Title: Tc00.1047053504147.160 (ADP-ribosylation factor-like protein, putative) in Trypanosoma cruzi

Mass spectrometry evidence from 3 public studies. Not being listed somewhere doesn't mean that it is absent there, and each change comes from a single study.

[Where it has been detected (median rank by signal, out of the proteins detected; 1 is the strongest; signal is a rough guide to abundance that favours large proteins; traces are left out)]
* cultured cells; #680 of 1900 (1 study)
* amastigotes; #1700 of 4700 (1 study)
* trypomastigotes; #1700 of 3400 (1 study)
* epimastigotes; #2600 of 7500 (1 study)
* cultured cells (Trypanosoma cruzi with Rattus norvegicus); #1900 of 3100 (1 study)
* cultured cells; #2000 of 3200 (1 study)

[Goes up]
* metacyclic trypomastigotes vs epimastigotes, in Trypanosoma cruzi Sylvio X10 metacyclic trypomastigotes purified from culture vs Trypanosoma cruzi Sylvio X10 epimastigotes from axenic culture: 1.7× (n=4)
* amastigotes vs epimastigotes, in Trypanosoma cruzi Sylvio X10 amastigotes purified from infected H9-C2 cardiomyocyte cultures vs Trypanosoma cruzi Sylvio X10 epimastigotes from axenic culture: 1.8× (n=4)